APOD, Apolipoprotein D in Sus scrofa [F1SQX9]

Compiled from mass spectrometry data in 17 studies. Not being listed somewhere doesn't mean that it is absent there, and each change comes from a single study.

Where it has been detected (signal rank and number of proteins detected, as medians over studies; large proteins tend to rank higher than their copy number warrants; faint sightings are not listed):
cerebrospinal fluid | #28 of 740 (1 study)
blood plasma | #65 of 1000 (1 study)
blood serum | #100 of 320 (1 study)
articular cartilage | #140 of 520 (1 study)
granulosa cells | #920 of 3700 (2 studies, 450 to 1400)
pancreatic ductal organoids | #1700 of 8300 (1 study)
caudate nucleus | #1600 of 5100 (1 study)
longissimus dorsi muscle | #1900 of 5100 (1 study)
anterior pituitary cells | #2200 of 6400 (1 study)
liver | #2500 of 5600 (1 study)
lung | #2700 of 6100 (1 study)
endometrium | #2800 of 5100 (1 study)
lung | #2900 of 4600 (1 study)
cerebral cortex | #3000 of 4600 (1 study)
right atrium | #3500 of 5200 (1 study)

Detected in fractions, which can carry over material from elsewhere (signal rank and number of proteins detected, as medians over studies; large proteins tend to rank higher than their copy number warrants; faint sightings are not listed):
blood plasma, depleted of abundant proteins | #88 of 1100 (1 study)
blood serum, depleted of abundant proteins | #110 of 390 (1 study)

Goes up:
backfat of Ningxiang barrow pigs | 360 days vs 60 days of age | 1.5-fold (n=3)
liver of 3-day-old wild-type piglets | born to hyperglycemic mothers vs born to normoglycemic mothers | 1.5-fold (n=9)

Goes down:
longissimus dorsi muscle of large-body Lijiang pigs | 6 months vs 0 months old, large-body Lijiang pigs | 1.8-fold (n=3)